Cytochrome c oxidase assembly protein COX20, mitochondrial (COX20) in Bos taurus [A0A3Q1MMW4]

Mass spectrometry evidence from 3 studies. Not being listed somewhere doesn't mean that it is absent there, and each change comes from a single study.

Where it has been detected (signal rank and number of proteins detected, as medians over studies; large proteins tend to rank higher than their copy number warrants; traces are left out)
sperm | rank 1400 of 2500 (1 study)
granulosa cells | rank 2700 of 4100 (1 study)

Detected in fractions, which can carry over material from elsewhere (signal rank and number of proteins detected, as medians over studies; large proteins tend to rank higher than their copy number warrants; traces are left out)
heart, mitochondria | rank 420 of 3500 (1 study)